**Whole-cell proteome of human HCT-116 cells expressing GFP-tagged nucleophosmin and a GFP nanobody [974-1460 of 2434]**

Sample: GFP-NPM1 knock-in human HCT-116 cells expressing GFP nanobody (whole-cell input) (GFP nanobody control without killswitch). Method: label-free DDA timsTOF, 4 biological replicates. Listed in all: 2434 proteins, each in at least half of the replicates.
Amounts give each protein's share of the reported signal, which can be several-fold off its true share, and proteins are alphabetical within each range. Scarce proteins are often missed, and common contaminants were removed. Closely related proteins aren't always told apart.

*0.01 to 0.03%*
Gene,Accession,Description
AARS1,P49588,"Alanine--tRNA ligase, cytoplasmic"
ABCF2,Q9UG63,ATP-binding cassette sub-family F member 2
ACAA2,P42765,"3-ketoacyl-CoA thiolase, mitochondrial"
ACAT2,Q9BWD1,"Acetyl-CoA acetyltransferase, cytosolic"
ACP1,P24666,Low molecular weight phosphotyrosine protein phosphatase
ACTL8,Q9H568,Actin-like protein 8
ACTN1,P12814,Alpha-actinin-1
ACTR2,P61160,Actin-related protein 2
ADSS2,P30520,Adenylosuccinate synthetase isozyme 2
AFG3L2,Q9Y4W6,Mitochondrial inner membrane m-AAA protease component AFG3L2
AHCTF1,Q8WYP5,Protein ELYS
AHCYL1,O43865,S-adenosylhomocysteine hydrolase-like protein 1
AHSA1,O95433,Activator of 90 kDa heat shock protein ATPase homolog 1
AK1,P00568,Adenylate kinase isoenzyme 1
AKAP1,Q92667,"A-kinase anchor protein 1, mitochondrial"
ALDH18A1,P54886,Delta-1-pyrroline-5-carboxylate synthase
ALKBH5,Q6P6C2,RNA demethylase ALKBH5
ANXA4,P09525,Annexin A4
ANXA6,P08133,Annexin A6
AP2B1,P63010,AP-2 complex subunit beta
AP3D1,O14617,AP-3 complex subunit delta-1
AP3S1,Q92572,AP-3 complex subunit sigma-1
APMAP,Q9HDC9,Adipocyte plasma membrane-associated protein
APOOL,Q6UXV4,MICOS complex subunit MIC27
ARFGAP1,Q8N6T3,ADP-ribosylation factor GTPase-activating protein 1
ARGLU1,Q9NWB6,Arginine and glutamate-rich protein 1
ARHGAP29,Q52LW3,Rho GTPase-activating protein 29
ARHGEF7,Q14155,Rho guanine nucleotide exchange factor 7
ARID1A,O14497,AT-rich interactive domain-containing protein 1A
ARL3,P36405,ADP-ribosylation factor-like protein 3
ARL6IP4,Q66PJ3,ADP-ribosylation factor-like protein 6-interacting protein 4
ARMC6,Q6NXE6,Armadillo repeat-containing protein 6
ARPC3,O15145,Actin-related protein 2/3 complex subunit 3
ARPC5,O15511,Actin-related protein 2/3 complex subunit 5
ARPC5L,Q9BPX5,Actin-related protein 2/3 complex subunit 5-like protein
ASNS,P08243,Asparagine synthetase [glutamine-hydrolyzing]
ATAD3B,Q5T9A4,ATPase family AAA domain-containing protein 3B
ATG3,Q9NT62,Ubiquitin-like-conjugating enzyme ATG3
ATP2A2,P16615,Sarcoplasmic/endoplasmic reticulum calcium ATPase 2
ATP2B1,P20020,Plasma membrane calcium-transporting ATPase 1
ATP5PB,P24539,"ATP synthase peripheral stalk subunit b, mitochondrial"
ATXN2,Q99700,Ataxin-2
B2M,P61769,Beta-2-microglobulin
BAIAP2,Q9UQB8,BAR/IMD domain-containing adapter protein 2
BAZ1B,Q9UIG0,Tyrosine-protein kinase BAZ1B
BAZ2A,Q9UIF9,Bromodomain adjacent to zinc finger domain protein 2A
BCAS2,O75934,Pre-mRNA-splicing factor SPF27
BCL2L13,Q9BXK5,Bcl-2-like protein 13
BMS1,Q14692,Ribosome biogenesis protein BMS1 homolog
BOP1,Q14137,Ribosome biogenesis protein BOP1
BRD2,P25440,Bromodomain-containing protein 2
BUB3,O43684,Mitotic checkpoint protein BUB3
BYSL,Q13895,Bystin
C11orf98,E9PRG8,Uncharacterized protein C11orf98
C1orf52,Q8N6N3,UPF0690 protein C1orf52
CAPG,P40121,Macrophage-capping protein
CAPZA2,P47755,F-actin-capping protein subunit alpha-2
CARHSP1,Q9Y2V2,Calcium-regulated heat-stable protein 1
CARS1,P49589,"Cysteine--tRNA ligase, cytoplasmic"
CAT,P04040,Catalase
CAV1,Q03135,Caveolin-1
CAVIN1,Q6NZI2,Caveolae-associated protein 1
CBFB,Q13951,Core-binding factor subunit beta
CC2D1A,Q6P1N0,Coiled-coil and C2 domain-containing protein 1A
CCAR1,Q8IX12,Cell division cycle and apoptosis regulator protein 1
CCDC137,Q6PK04,Coiled-coil domain-containing protein 137
CCDC25,Q86WR0,Coiled-coil domain-containing protein 25
CCDC50,Q8IVM0,Coiled-coil domain-containing protein 50
CCDC6,Q16204,Coiled-coil domain-containing protein 6
CCNT1,O60563,Cyclin-T1
CD2AP,Q9Y5K6,CD2-associated protein
CD2BP2,O95400,CD2 antigen cytoplasmic tail-binding protein 2
CD44,P16070,CD44 antigen
CDC20,Q12834,Cell division cycle protein 20 homolog
CDK11B/CDK11A,P21127,Cyclin-dependent kinase 11B
CEBPZ,Q03701,CCAAT/enhancer-binding protein zeta
CENPV,Q7Z7K6,Centromere protein V
CFDP1,Q9UEE9,Craniofacial development protein 1
CFL2,Q9Y281,Cofilin-2
CHAF1A,Q13111,Chromatin assembly factor 1 subunit A
CHAF1B,Q13112,Chromatin assembly factor 1 subunit B
CHAMP1,Q96JM3,Chromosome alignment-maintaining phosphoprotein 1
CHCHD6,Q9BRQ6,MICOS complex subunit MIC25
CHMP1A,Q9HD42,Charged multivesicular body protein 1a
CHRAC1,Q9NRG0,Chromatin accessibility complex protein 1
CISD2,Q8N5K1,CDGSH iron-sulfur domain-containing protein 2
CKAP4,Q07065,Cytoskeleton-associated protein 4
CKMT1A,P12532,"Creatine kinase U-type, mitochondrial"
CKS1B,P61024,Cyclin-dependent kinases regulatory subunit 1
CKS2,P33552,Cyclin-dependent kinases regulatory subunit 2
CLINT1,Q14677,Clathrin interactor 1
CLIP1,P30622,CAP-Gly domain-containing linker protein 1
CLPX,O76031,"ATP-dependent clpX-like chaperone, mitochondrial"
CLTC,Q00610,Clathrin heavy chain 1
CLUH,O75153,Clustered mitochondria protein homolog
CNOT1,A5YKK6,CCR4-NOT transcription complex subunit 1
CNOT3,O75175,CCR4-NOT transcription complex subunit 3
COA4,Q9NYJ1,"Cytochrome c oxidase assembly factor 4 homolog, mitochondrial"
COA6,Q5JTJ3,Cytochrome c oxidase assembly factor 6 homolog
COPB1,P53618,Coatomer subunit beta
COPG1,Q9Y678,Coatomer subunit gamma-1
COPS2,P61201,COP9 signalosome complex subunit 2
COPS8,Q99627,COP9 signalosome complex subunit 8
COPZ1,P61923,Coatomer subunit zeta-1
COX20,Q5RI15,"Cytochrome c oxidase assembly protein COX20, mitochondrial"
COX6A1,P12074,"Cytochrome c oxidase subunit 6A1, mitochondrial"
COX6C,P09669,Cytochrome c oxidase subunit 6C
COX7A2L,O14548,"Cytochrome c oxidase subunit 7A2-like, mitochondrial"
CPSF6,Q16630,Cleavage and polyadenylation specificity factor subunit 6
CRABP2,P29373,Cellular retinoic acid-binding protein 2
CREB1,P16220,Cyclic AMP-responsive element-binding protein 1
CREBBP,Q92793,CREB-binding protein
CRIP2,P52943,Cysteine-rich protein 2
CRKL,P46109,Crk-like protein
CSE1L,P55060,Exportin-2
CSRP2,Q16527,Cysteine and glycine-rich protein 2
CTR9,Q6PD62,RNA polymerase-associated protein CTR9 homolog
CUSTOS,Q96C57,Protein CUSTOS
DAP,P51397,Death-associated protein 1
DCTN1,Q14203,Dynactin subunit 1
DCTPP1,Q9H773,dCTP pyrophosphatase 1
DDB1,Q16531,DNA damage-binding protein 1
DDX10,Q13206,Probable ATP-dependent RNA helicase DDX10
DDX18,Q9NVP1,ATP-dependent RNA helicase DDX18
DDX20,Q9UHI6,Probable ATP-dependent RNA helicase DDX20
DDX24,Q9GZR7,ATP-dependent RNA helicase DDX24
DDX27,Q96GQ7,Probable ATP-dependent RNA helicase DDX27
DHFR,P00374,Dihydrofolate reductase
DHX37,Q8IY37,Probable ATP-dependent RNA helicase DHX37
DHX38,Q92620,Pre-mRNA-splicing factor ATP-dependent RNA helicase PRP16
DIABLO,Q9NR28,Diablo IAP-binding mitochondrial protein
DIAPH1,O60610,Protein diaphanous homolog 1
DIDO1,Q9BTC0,Death-inducer obliterator 1
DIP2B,Q9P265,Disco-interacting protein 2 homolog B
DLD,P09622,"Dihydrolipoyl dehydrogenase, mitochondrial"
DMAP1,Q9NPF5,DNA methyltransferase 1-associated protein 1
DNAJA3,Q96EY1,"DnaJ homolog subfamily A member 3, mitochondrial"
DNAJC2,Q99543,DnaJ homolog subfamily C member 2
DNM1L,O00429,Dynamin-1-like protein
DPP3,Q9NY33,Dipeptidyl peptidase 3
DR1,Q01658,Protein Dr1
DRG1,Q9Y295,Developmentally-regulated GTP-binding protein 1
DSP,P15924,Desmoplakin
DUT,P33316,"Deoxyuridine 5'-triphosphate nucleotidohydrolase, mitochondrial"
DYNC1H1,Q14204,Cytoplasmic dynein 1 heavy chain 1
DYNC1LI2,O43237,Cytoplasmic dynein 1 light intermediate chain 2
DYNLL1,P63167,"Dynein light chain 1, cytoplasmic"
ECHS1,P30084,"Enoyl-CoA hydratase, mitochondrial"
ECI1,P42126,"Enoyl-CoA delta isomerase 1, mitochondrial"
EHD1,Q9H4M9,EH domain-containing protein 1
EIF1AD,Q8N9N8,Probable RNA-binding protein EIF1AD
EIF2S3/EIF2S3B,P41091,Eukaryotic translation initiation factor 2 subunit 3
EIF3K,Q9UBQ5,Eukaryotic translation initiation factor 3 subunit K
EIF4E,P06730,Eukaryotic translation initiation factor 4E
EIF6,P56537,Eukaryotic translation initiation factor 6
EMD,P50402,Emerin
EML4,Q9HC35,Echinoderm microtubule-associated protein-like 4
EPCAM,P16422,Epithelial cell adhesion molecule
EPHA2,P29317,Ephrin type-A receptor 2
EPS15L1,Q9UBC2,Epidermal growth factor receptor substrate 15-like 1
ERCC6L,Q2NKX8,DNA excision repair protein ERCC-6-like
ERP44,Q9BS26,Endoplasmic reticulum resident protein 44
ESD,P10768,S-formylglutathione hydrolase
ESF1,Q9H501,ESF1 homolog
ESYT1,Q9BSJ8,Extended synaptotagmin-1
EXOSC6,Q5RKV6,Exosome complex component MTR3
EXOSC9,Q06265,Exosome complex component RRP45
FAM136A,Q96C01,Protein FAM136A
FAM50A,Q14320,Protein FAM50A
FAM98B,Q52LJ0,Protein FAM98B
FARSA,Q9Y285,Phenylalanine--tRNA ligase alpha subunit
FASTKD2,Q9NYY8,"FAST kinase domain-containing protein 2, mitochondrial"
FH,P07954,"Fumarate hydratase, mitochondrial"
FKBP2,P26885,Peptidyl-prolyl cis-trans isomerase FKBP2
FTH1,P02794,Ferritin heavy chain
GABARAP/GABARAPL1,O95166,Gamma-aminobutyric acid receptor-associated protein
GANAB,Q14697,Neutral alpha-glucosidase AB
GAPVD1,Q14C86,GTPase-activating protein and VPS9 domain-containing protein 1
GATAD2A,Q86YP4,Transcriptional repressor p66-alpha
GCN1,Q92616,Stalled ribosome sensor GCN1
GEMIN5,Q8TEQ6,Gem-associated protein 5
GMPS,P49915,GMP synthase [glutamine-hydrolyzing]
GNL3,Q9BVP2,Guanine nucleotide-binding protein-like 3
GOLM1,Q8NBJ4,Golgi membrane protein 1
GON7,Q9BXV9,EKC/KEOPS complex subunit GON7
GOT2,P00505,"Aspartate aminotransferase, mitochondrial"
GPATCH4,Q5T3I0,G patch domain-containing protein 4
GRB2,P62993,Growth factor receptor-bound protein 2
GRSF1,Q12849,G-rich sequence factor 1
GSN,P06396,Gelsolin
GSTK1,Q9Y2Q3,Glutathione S-transferase kappa 1
GTSF1,Q8WW33,Gametocyte-specific factor 1
HADH,Q16836,"Hydroxyacyl-coenzyme A dehydrogenase, mitochondrial"
HADHA,P40939,"Trifunctional enzyme subunit alpha, mitochondrial"
HIRIP3,Q9BW71,HIRA-interacting protein 3
HNRNPUL1,Q9BUJ2,Heterogeneous nuclear ribonucleoprotein U-like protein 1
HNRNPUL2,Q1KMD3,Heterogeneous nuclear ribonucleoprotein U-like protein 2
IGF2BP3,O00425,Insulin-like growth factor 2 mRNA-binding protein 3
IQGAP1,P46940,Ras GTPase-activating-like protein IQGAP1
ITPRID2,P28290,Protein ITPRID2
KGD4,P82909,Alpha-ketoglutarate dehydrogenase component 4
KIF2C,Q99661,Kinesin-like protein KIF2C
KIF4A,O95239,Chromosome-associated kinesin KIF4A
KLC1,Q07866,Kinesin light chain 1
KLC2,Q9H0B6,Kinesin light chain 2
KRI1,Q8N9T8,Protein KRI1 homolog
LAMTOR1,Q6IAA8,Ragulator complex protein LAMTOR1
LAMTOR5,O43504,Ragulator complex protein LAMTOR5
LARP4,Q71RC2,La-related protein 4
LIG1,P18858,DNA ligase 1
LIN7C,Q9NUP9,Protein lin-7 homolog C
LMAN1,P49257,Protein ERGIC-53
LMNB2,Q03252,Lamin-B2
LRPAP1,P30533,Alpha-2-macroglobulin receptor-associated protein
LRPPRC,P42704,"Leucine-rich PPR motif-containing protein, mitochondrial"
LSM1,O15116,U6 snRNA-associated Sm-like protein LSm1
LSM14B,Q9BX40,Protein LSM14 homolog B
LSM4,Q9Y4Z0,U6 snRNA-associated Sm-like protein LSm4
LSM6,P62312,U6 snRNA-associated Sm-like protein LSm6
LTA4H,P09960,Leukotriene A-4 hydrolase
LUC7L,Q9NQ29,Putative RNA-binding protein Luc7-like 1
LUZP1,Q86V48,Leucine zipper protein 1
LZTFL1,Q9NQ48,Leucine zipper transcription factor-like protein 1
MACF1,Q9UPN3,"Microtubule-actin cross-linking factor 1, isoforms 1/2/3/4/5"
MAD1L1,Q9Y6D9,Mitotic spindle assembly checkpoint protein MAD1
MAK16,Q9BXY0,Protein MAK16 homolog
MAP2K2,P36507,Dual specificity mitogen-activated protein kinase kinase 2
MAP2K4,P45985,Dual specificity mitogen-activated protein kinase kinase 4
MAPK1,P28482,Mitogen-activated protein kinase 1
MARS1,P56192,"Methionine--tRNA ligase, cytoplasmic"
MAT2A,P31153,S-adenosylmethionine synthase isoform type-2
MCM3,P25205,DNA replication licensing factor MCM3
MCM4,P33991,DNA replication licensing factor MCM4
MCMBP,Q9BTE3,Mini-chromosome maintenance complex-binding protein
MEPCE,Q7L2J0,7SK snRNA methylphosphate capping enzyme
METAP2,P50579,Methionine aminopeptidase 2
MIX23,Q4VC31,Protein MIX23
MRFAP1,Q9Y605,MORF4 family-associated protein 1
MRPL16,Q9NX20,Large ribosomal subunit protein uL16m
MRPL32,Q9BYC8,Large ribosomal subunit protein bL32m
MRPL40,Q9NQ50,Large ribosomal subunit protein mL40
MRPL41,Q8IXM3,Large ribosomal subunit protein mL41
MRPL45,Q9BRJ2,Large ribosomal subunit protein mL45
MRPL49,Q13405,Large ribosomal subunit protein mL49
MRPL50,Q8N5N7,Large ribosomal subunit protein mL50
MRPL53,Q96EL3,Large ribosomal subunit protein mL53
MRPL54,Q6P161,Large ribosomal subunit protein mL54
MRPS11,P82912,Small ribosomal subunit protein uS11m
MRPS18B,Q9Y676,Small ribosomal subunit protein mS40
MRPS22,P82650,Small ribosomal subunit protein mS22
MRPS23,Q9Y3D9,Small ribosomal subunit protein mS23
MRPS31,Q92665,Small ribosomal subunit protein mS31
MRPS7,Q9Y2R9,Small ribosomal subunit protein uS7m
MTREX,P42285,Exosome RNA helicase MTR4
NAMPT,P43490,Nicotinamide phosphoribosyltransferase
NCAPD2,Q15021,Condensin complex subunit 1
NCAPH,Q15003,Condensin complex subunit 2
NDUFA10,O95299,"NADH dehydrogenase [ubiquinone] 1 alpha subcomplex subunit 10, mitochondrial"
NDUFA12,Q9UI09,NADH dehydrogenase [ubiquinone] 1 alpha subcomplex subunit 12
NDUFA2,O43678,NADH dehydrogenase [ubiquinone] 1 alpha subcomplex subunit 2
NDUFA7,O95182,NADH dehydrogenase [ubiquinone] 1 alpha subcomplex subunit 7
NDUFA8,P51970,NADH dehydrogenase [ubiquinone] 1 alpha subcomplex subunit 8
NDUFB9,Q9Y6M9,NADH dehydrogenase [ubiquinone] 1 beta subcomplex subunit 9
NDUFS1,P28331,"NADH-ubiquinone oxidoreductase 75 kDa subunit, mitochondrial"
NDUFV3,P56181,"NADH dehydrogenase [ubiquinone] flavoprotein 3, mitochondrial"
NELFB,Q8WX92,Negative elongation factor B
NEMF,O60524,Ribosome quality control complex subunit NEMF
NES,P48681,Nestin
NFU1,Q9UMS0,"NFU1 iron-sulfur cluster scaffold homolog, mitochondrial"
NFXL1,Q6ZNB6,NF-X1-type zinc finger protein NFXL1
NHERF2,Q15599,Na(+)/H(+) exchange regulatory cofactor NHE-RF2
NIBAN2,Q96TA1,Protein Niban 2
NIFK,Q9BYG3,MKI67 FHA domain-interacting nucleolar phosphoprotein
NKAP,Q8N5F7,NF-kappa-B-activating protein
NOB1,Q9ULX3,RNA-binding protein NOB1
NOC2L,Q9Y3T9,Nucleolar complex protein 2 homolog
NOC3L,Q8WTT2,Nucleolar complex protein 3 homolog
NOL7,Q9UMY1,U3 small nucleolar RNA-associated protein NOL7
NOP53,Q9NZM5,Ribosome biogenesis protein NOP53
NPLOC4,Q8TAT6,Nuclear protein localization protein 4 homolog
NSDHL,Q15738,"Sterol-4-alpha-carboxylate 3-dehydrogenase, decarboxylating"
NSUN2,Q08J23,RNA cytosine C(5)-methyltransferase NSUN2
NUCB2,P80303,Nucleobindin-2
NUDT21,O43809,Cleavage and polyadenylation specificity factor subunit 5
NUDT9,Q9BW91,"ADP-ribose pyrophosphatase, mitochondrial"
NUP205,Q92621,Nuclear pore complex protein Nup205
NUP98,P52948,Nuclear pore complex protein Nup98-Nup96
NXF1,Q9UBU9,Nuclear RNA export factor 1
OAT,P04181,"Ornithine aminotransferase, mitochondrial"
OGT,O15294,UDP-N-acetylglucosamine--peptide N-acetylglucosaminyltransferase 110 kDa subunit
OSBP,P22059,Oxysterol-binding protein 1
OXCT1,P55809,"Succinyl-CoA:3-ketoacid coenzyme A transferase 1, mitochondrial"
OXSR1,O95747,Serine/threonine-protein kinase OSR1
P4HA1,P13674,Prolyl 4-hydroxylase subunit alpha-1
PAFAH1B1,P43034,Platelet-activating factor acetylhydrolase IB subunit beta
PAFAH1B2,P68402,Platelet-activating factor acetylhydrolase IB subunit alpha2
PAFAH1B3,Q15102,Platelet-activating factor acetylhydrolase IB subunit alpha1
PALLD,Q8WX93,Palladin
PAM16/CORO7,Q9Y3D7,Mitochondrial import inner membrane translocase subunit TIM16
PCBD1,P61457,Pterin-4-alpha-carbinolamine dehydratase
PCLAF,Q15004,PCNA-associated factor
PCM1,Q15154,Pericentriolar material 1 protein
PDCD11,Q14690,Protein RRP5 homolog
PDLIM5,Q96HC4,PDZ and LIM domain protein 5
PDXDC1,Q6P996,Pyridoxal-dependent decarboxylase domain-containing protein 1
PEA15,Q15121,Astrocytic phosphoprotein PEA-15
PEX14,O75381,Peroxisomal membrane protein PEX14
PFAS,O15067,Phosphoribosylformylglycinamidine synthase
PFKM,P08237,"ATP-dependent 6-phosphofructokinase, muscle type"
PGRMC2,O15173,Membrane-associated progesterone receptor component 2
PHF5A,Q7RTV0,PHD finger-like domain-containing protein 5A
PHGDH,O43175,D-3-phosphoglycerate dehydrogenase
PICALM,Q13492,Phosphatidylinositol-binding clathrin assembly protein
PIN4,Q9Y237,Peptidyl-prolyl cis-trans isomerase NIMA-interacting 4
PINX1,Q96BK5,PIN2/TERF1-interacting telomerase inhibitor 1
PIP4K2A,P48426,Phosphatidylinositol 5-phosphate 4-kinase type-2 alpha
PITPNB,P48739,Phosphatidylinositol transfer protein beta isoform
PKN2,Q16513,Serine/threonine-protein kinase N2
PLCB3,Q01970,"1-phosphatidylinositol 4,5-bisphosphate phosphodiesterase beta-3"
PLRG1,O43660,Pleiotropic regulator 1
PLS3,P13797,Plastin-3
PNKD,Q8N490,Probable thioesterase PNKD
POGZ,Q7Z3K3,Pogo transposable element with ZNF domain
POMP,Q9Y244,Proteasome maturation protein
PPA2,Q9H2U2,"Inorganic pyrophosphatase 2, mitochondrial"
PPHLN1,Q8NEY8,Periphilin-1
PPID,Q08752,Peptidyl-prolyl cis-trans isomerase D
PPIE,Q9UNP9,Peptidyl-prolyl cis-trans isomerase E
PPIL3,Q9H2H8,Peptidyl-prolyl cis-trans isomerase-like 3
PPIL4,Q8WUA2,Peptidyl-prolyl cis-trans isomerase-like 4
PPME1,Q9Y570,Protein phosphatase methylesterase 1
PPP1CA,P62136,Serine/threonine-protein phosphatase PP1-alpha catalytic subunit
PPP1CC,P36873,Serine/threonine-protein phosphatase PP1-gamma catalytic subunit
PPP1R2/PPP1R2B,P41236,Protein phosphatase inhibitor 2
PPP1R8,Q12972,Nuclear inhibitor of protein phosphatase 1
PPP1R9B,Q96SB3,Neurabin-2
PPP4R2,Q9NY27,Serine/threonine-protein phosphatase 4 regulatory subunit 2
PPP6R1,Q9UPN7,Serine/threonine-protein phosphatase 6 regulatory subunit 1
PRKDC,P78527,DNA-dependent protein kinase catalytic subunit
PRP4K,Q13523,Serine/threonine-protein kinase PRP4 homolog
PRPF31,Q8WWY3,U4/U6 small nuclear ribonucleoprotein Prp31
PRPS1/PRPS1L1,P60891,Ribose-phosphate pyrophosphokinase 1
PRPS2,P11908,Ribose-phosphate pyrophosphokinase 2
PSAP,P07602,Prosaposin
PSAT1,Q9Y617,Phosphoserine aminotransferase
PSMA3,P25788,Proteasome subunit alpha type-3
PSMA5,P28066,Proteasome subunit alpha type-5
PSMB7,Q99436,Proteasome subunit beta type-7
PSMC6,P62333,26S proteasome regulatory subunit 10B
PSMD11,O00231,26S proteasome non-ATPase regulatory subunit 11
PSMD7,P51665,26S proteasome non-ATPase regulatory subunit 7
PSMD9,O00233,26S proteasome non-ATPase regulatory subunit 9
PSMG1,O95456,Proteasome assembly chaperone 1
PSPC1,Q8WXF1,Paraspeckle component 1
PUS1,Q9Y606,Pseudouridylate synthase 1 homolog
QARS1,P47897,Glutamine--tRNA ligase
RAE1,P78406,mRNA export factor RAE1
RAP1GDS1,P52306,Rap1 GTPase-GDP dissociation stimulator 1
RBM10,P98175,RNA-binding protein 10
RBM22,Q9NW64,Pre-mRNA-splicing factor RBM22
RBM33,Q96EV2,RNA-binding protein 33
RBM4,Q9BWF3,RNA-binding protein 4
RBM5,P52756,RNA-binding protein 5
RBP1,P09455,Retinol-binding protein 1
REEP5,Q00765,Receptor expression-enhancing protein 5
REXO2,Q9Y3B8,"Oligoribonuclease, mitochondrial"
RFC4,P35249,Replication factor C subunit 4
RHOA,P61586,Transforming protein RhoA
RNF2,Q99496,E3 ubiquitin-protein ligase RING2
RNF20,Q5VTR2,E3 ubiquitin-protein ligase BRE1A
RNF40,O75150,E3 ubiquitin-protein ligase BRE1B
RNMT,O43148,mRNA cap guanine-N(7) methyltransferase
ROCK1,Q13464,Rho-associated protein kinase 1
RPA2,P15927,Replication protein A 32 kDa subunit
RPF2,Q9H7B2,Ribosome production factor 2 homolog
RPL18A,Q02543,Large ribosomal subunit protein eL20
RPL37,P61927,Large ribosomal subunit protein eL37
RPL7L1,Q6DKI1,Ribosomal protein uL30-like
RPS19BP1,Q86WX3,Active regulator of SIRT1
RPS26/RPS26P11,P62854,Small ribosomal subunit protein eS26
RRM2,P31350,Ribonucleoside-diphosphate reductase subunit M2
RRP1,P56182,Ribosomal RNA processing protein 1 homolog A
RRP9,O43818,U3 small nucleolar RNA-interacting protein 2
RRS1,Q15050,Ribosome biogenesis regulatory protein homolog
RSL24D1,Q9UHA3,Probable ribosome biogenesis protein RLP24
RTN4,Q9NQC3,Reticulon-4
RTRAF,Q9Y224,"RNA transcription, translation and transport factor protein"
RYBP,Q8N488,RING1 and YY1-binding protein
S100A9,P06702,Protein S100-A9
SBDS,Q9Y3A5,Ribosome maturation protein SBDS
SCAF8,Q9UPN6,SR-related and CTD-associated factor 8
SDAD1,Q9NVU7,Protein SDA1 homolog
SDF4,Q9BRK5,45 kDa calcium-binding protein
SDHB,P21912,"Succinate dehydrogenase [ubiquinone] iron-sulfur subunit, mitochondrial"
SEC16A,O15027,Protein transport protein Sec16A
SEC24B,O95487,Protein transport protein Sec24B
SH3BGRL,O75368,Adapter SH3BGRL
SLC16A3,O15427,Monocarboxylate transporter 4
SLC2A1,P11166,"Solute carrier family 2, facilitated glucose transporter member 1"
SLC7A5,Q01650,Large neutral amino acids transporter small subunit 1
SLIRP,Q9GZT3,"SRA stem-loop-interacting RNA-binding protein, mitochondrial"
SMS,P52788,Spermine synthase
SNAP23,O00161,Synaptosomal-associated protein 23
SNAP29,O95721,Synaptosomal-associated protein 29
SND1,Q7KZF4,Staphylococcal nuclease domain-containing protein 1
SNRNP200,O75643,U5 small nuclear ribonucleoprotein 200 kDa helicase
SNRNP40,Q96DI7,U5 small nuclear ribonucleoprotein 40 kDa protein
SNRPD1,P62314,Small nuclear ribonucleoprotein Sm D1
SNX2,O60749,Sorting nexin-2
SPAG7,O75391,Sperm-associated antigen 7
SPAG9,O60271,C-Jun-amino-terminal kinase-interacting protein 4
SPTBN1,Q01082,"Spectrin beta chain, non-erythrocytic 1"
SPTY2D1,Q68D10,Protein SPT2 homolog
SQSTM1,Q13501,Sequestosome-1
SRI,P30626,Sorcin
SRPK1,Q96SB4,SRSF protein kinase 1
SRPRA,P08240,Signal recognition particle receptor subunit alpha
SRSF4,Q08170,Serine/arginine-rich splicing factor 4
STX12,Q86Y82,Syntaxin-12
STX7,O15400,Syntaxin-7
SUCLG2,Q96I99,"Succinate--CoA ligase [GDP-forming] subunit beta, mitochondrial"
SUMF2,Q8NBJ7,Inactive C-alpha-formylglycine-generating enzyme 2
SYAP1,Q96A49,Synapse-associated protein 1
TARS1,P26639,"Threonine--tRNA ligase 1, cytoplasmic"
TAX1BP3,O14907,Tax1-binding protein 3
TBCB,Q99426,Tubulin-folding cofactor B
TBL3,Q12788,Transducin beta-like protein 3
TERF2,Q15554,Telomeric repeat-binding factor 2
TERF2IP,Q9NYB0,Telomeric repeat-binding factor 2-interacting protein 1
TGOLN2,O43493,Trans-Golgi network integral membrane protein 2
THUMPD1,Q9NXG2,THUMP domain-containing protein 1
TIAL1/TIA1,Q01085,Nucleolysin TIAR
TIMM50,Q3ZCQ8,Mitochondrial import inner membrane translocase subunit TIM50
TIMM9,Q9Y5J7,Mitochondrial import inner membrane translocase subunit Tim9
TJP1,Q07157,Tight junction protein 1
TMA16,Q96EY4,Translation machinery-associated protein 16
TMED10,P49755,Transmembrane emp24 domain-containing protein 10
TNPO1,Q92973,Transportin-1
TOMM34,Q15785,Mitochondrial import receptor subunit TOM34
TOX4/TOX3,O94842,TOX high mobility group box family member 4
TRAP1,Q12931,"Heat shock protein 75 kDa, mitochondrial"
TRIM25,Q14258,E3 ubiquitin/ISG15 ligase TRIM25
TRMT10C,Q7L0Y3,tRNA methyltransferase 10 homolog C
TRMT112,Q9UI30,Multifunctional methyltransferase subunit TRM112-like protein
TSC22D1,Q15714,TSC22 domain family protein 1
TSR1,Q2NL82,Pre-rRNA-processing protein TSR1 homolog
TUBB2A/TUBB2B,Q13885,Tubulin beta-2A chain
TUBB3,Q13509,Tubulin beta-3 chain
TUBB6,Q9BUF5,Tubulin beta-6 chain
TXLNA,P40222,Alpha-taxilin
TXNL1,O43396,Thioredoxin-like protein 1
UBA5,Q9GZZ9,Ubiquitin-like modifier-activating enzyme 5
UBE2C,O00762,Ubiquitin-conjugating enzyme E2 C
UBE2M,P61081,NEDD8-conjugating enzyme Ubc12
UBL4A,P11441,Ubiquitin-like protein 4A
UBXN7,O94888,UBX domain-containing protein 7
UGDH,O60701,UDP-glucose 6-dehydrogenase
UGGT1,Q9NYU2,UDP-glucose:glycoprotein glucosyltransferase 1
UHRF1,Q96T88,E3 ubiquitin-protein ligase UHRF1
UNC45A,Q9H3U1,Protein unc-45 homolog A
UQCC2,Q9BRT2,Ubiquinol-cytochrome c reductase complex assembly factor 2
UQCRFS1/UQCRFS1P1,P47985,"Cytochrome b-c1 complex subunit Rieske, mitochondrial"
USP14,P54578,Ubiquitin carboxyl-terminal hydrolase 14
USP39,Q53GS9,Ubiquitin carboxyl-terminal hydrolase 39
UTP15,Q8TED0,U3 small nucleolar RNA-associated protein 15 homolog
VAMP3,Q15836,Vesicle-associated membrane protein 3
VCPIP1,Q96JH7,Deubiquitinating protein VCPIP1
VPS35,Q96QK1,Vacuolar protein sorting-associated protein 35
VPS4B,O75351,Vacuolar protein sorting-associated protein 4B
WASF1,Q92558,Actin-binding protein WASF1
WBP11,Q9Y2W2,WW domain-binding protein 11
WBP4,O75554,WW domain-binding protein 4
WDHD1,O75717,WD repeat and HMG-box DNA-binding protein 1
WDR12,Q9GZL7,Ribosome biogenesis protein WDR12
WDR44,Q5JSH3,WD repeat-containing protein 44
WDR70,Q9NW82,WD repeat-containing protein 70
WDR74,Q6RFH5,WD repeat-containing protein 74
WRNIP1,Q96S55,ATPase WRNIP1
XRCC1,P18887,DNA repair protein XRCC1
XRCC4,Q13426,DNA repair protein XRCC4
YTHDF1,Q9BYJ9,YTH domain-containing family protein 1
ZC3H8,Q8N5P1,Zinc finger CCCH domain-containing protein 8
ZC3HAV1,Q7Z2W4,Zinc finger CCCH-type antiviral protein 1
ZFR,Q96KR1,Zinc finger RNA-binding protein
ZNF326,Q5BKZ1,DBIRD complex subunit ZNF326
ZNF330,Q9Y3S2,Zinc finger protein 330
ZNF622,Q969S3,Cytoplasmic 60S subunit biogenesis factor ZNF622